Title: PA2875 (AAA family ATPase) in Pseudomonas aeruginosa

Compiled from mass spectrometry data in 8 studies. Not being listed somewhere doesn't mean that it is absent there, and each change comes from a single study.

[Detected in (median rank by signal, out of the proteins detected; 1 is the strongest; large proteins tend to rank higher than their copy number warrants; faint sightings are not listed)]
  cultured cells | #1900 of 3300 (7 studies, 1000 to 2300)
  cultured cells (Pseudomonas aeruginosa with Pseudomonas phage phiKZ) | #2100 of 3300 (1 study)

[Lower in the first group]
  oxaborole-resistant mutant 5 vs wild type — Pseudomonas aeruginosa cultured in LB medium to early stationary phase — 2.1-fold (n=4)
  oxaborole-resistant mutant 7 vs wild type — Pseudomonas aeruginosa cultured in LB medium to early stationary phase — 1.9-fold (n=4)
  oxaborole-resistant mutant 10 vs wild type — Pseudomonas aeruginosa cultured in LB medium to early stationary phase — 2-fold (n=4)
  oxaborole-resistant mutant 11 vs wild type — Pseudomonas aeruginosa cultured in LB medium to early stationary phase — 2.5-fold (n=4)

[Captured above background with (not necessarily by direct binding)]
  heme probe IW39 vs DMSO, cells grown in minimal medium — probe-labelled, biotin-enriched proteins from Pseudomonas aeruginosa PAO1 cells — 69-fold (n=4)